# Phosphatidylserine species in wild-type human HEK293T cells, negative ion mode

Lipids were extracted from whole wild-type HEK293T cells and measured by reversed-phase LC-MS/MS in negative ion mode. The species listed are phosphatidylserines. These cells are the controls for knockouts of UBXD8, an ER-anchored p97 adaptor that influences membrane lipid saturation. Species are named by the total carbons and double bonds of their two acyl chains.

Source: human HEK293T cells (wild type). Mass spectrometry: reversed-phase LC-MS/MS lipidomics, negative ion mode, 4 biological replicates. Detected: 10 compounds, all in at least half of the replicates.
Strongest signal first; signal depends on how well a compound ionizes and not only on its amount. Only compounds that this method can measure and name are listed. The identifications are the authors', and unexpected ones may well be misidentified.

rank,name
1,PS 36:1
2,PS 34:1
3,PS 40:1
4,PS 36:2
5,PS 38:1
6,PS 40:4
7,PS 40:6
8,PS 38:2
9,PS 42:1
10,PS 38:4

PS 36:1, most likely 18:0/18:1, is the leading species, which matches the usual pattern in mammalian cells. It is followed by PS 34:1 and several other monounsaturated species.